**AUH AU RNA binding protein/enoyl-CoA hydratase, Equus caballus**

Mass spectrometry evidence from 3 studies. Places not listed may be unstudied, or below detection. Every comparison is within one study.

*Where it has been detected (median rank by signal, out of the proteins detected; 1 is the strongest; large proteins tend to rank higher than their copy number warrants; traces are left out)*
• left ventricle: #870 of 3600 (2 studies, 860 to 880)
• right ventricle: #1000 of 4600 (1 study)
• left atrium: #930 of 3100 (3 studies, 540 to 1100)
• right atrium: #1100 of 3900 (2 studies, 1000 to 1100)